# Ugt2b (UDP-glucuronosyltransferase 2B2), Rattus norvegicus

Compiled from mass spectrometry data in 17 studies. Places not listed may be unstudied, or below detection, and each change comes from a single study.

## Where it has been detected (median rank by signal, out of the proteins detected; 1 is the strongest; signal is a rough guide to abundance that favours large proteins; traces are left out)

- primary hepatocytes [#19 of 2200 (1 study)]
- liver [#220 of 3000 (14 studies, middle half 130 to 560)]
- liver microtissues [#220 of 880 (1 study)]
- kidney [#1800 of 2900 (1 study)]

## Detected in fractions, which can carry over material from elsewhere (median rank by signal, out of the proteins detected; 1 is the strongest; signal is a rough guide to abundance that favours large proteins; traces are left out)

- liver, microsomes [#420 of 5400 (1 study)]

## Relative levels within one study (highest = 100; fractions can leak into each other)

- liver 100, kidney 3

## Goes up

- ZSF1 obese HFpEF vs WKY control [liver of rats]: 2.3-fold (n=5)

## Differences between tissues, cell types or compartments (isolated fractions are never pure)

- brain vs liver [Rattus norvegicus]: quantified only in liver (n=3)
- kidney vs liver [Rattus norvegicus]: quantified only in liver (n=3)
- testis vs liver, both fresh frozen [Rattus norvegicus]: quantified only in liver frozen (n=4)
- testis vs liver [Rattus norvegicus]: quantified only in liver (n=3)